Os01g0614500 (Os01g0614500 protein), Oryza sativa

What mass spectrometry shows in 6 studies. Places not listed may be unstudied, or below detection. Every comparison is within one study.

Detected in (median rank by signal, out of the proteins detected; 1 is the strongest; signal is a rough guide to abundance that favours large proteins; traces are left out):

• cultured cells  rank 430 of 1900 (1 study)
• leaf  rank 1800 of 7700 (4 studies, 940 to 4500)
• seedling  rank 2200 of 4200 (1 study)
• seed  rank 2800 of 6000 (1 study)

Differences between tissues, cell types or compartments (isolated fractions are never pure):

• seed vs leaf, in Oryza sativa: 1.5x lower (n=3)